== INP51 Phosphatidylinositol 4,5-bisphosphate 5-phosphatase INP51, Saccharomyces cerevisiae [P40559] ==

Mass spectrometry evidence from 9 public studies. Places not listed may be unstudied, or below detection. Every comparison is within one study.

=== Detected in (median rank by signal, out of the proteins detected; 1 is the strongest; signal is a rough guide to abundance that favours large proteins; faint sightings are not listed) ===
* cultured cells | rank 2200 of 3600 (6 studies, 840 to 3100)

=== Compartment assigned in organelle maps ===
* cytosol | yeast cells

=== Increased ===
* tunicamycin (4 h) vs untreated — wild-type Saccharomyces cerevisiae cells grown in SCD medium — 7.5-fold (n=4)
* tunicamycin (4 h) vs untreated, in rpn4 deletion cells — wild-type Saccharomyces cerevisiae cells grown in SCD medium — 6.2-fold (n=4)
* 2 ug/ml tunicamycin (3 h) vs untreated — whole-cell homogenate of Saccharomyces cerevisiae (strain SSY122) cells grown in SCD medium — quantified only in tunicamycin (n=3)

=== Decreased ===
* pho81 deletion vs wild type, both under phosphate starvation — Saccharomyces cerevisiae W303-derived yeast cells — 1.6-fold (n=3)
* atg13 pho81 double deletion vs wild type, both under phosphate starvation — Saccharomyces cerevisiae W303-derived yeast cells — 1.7-fold (n=3)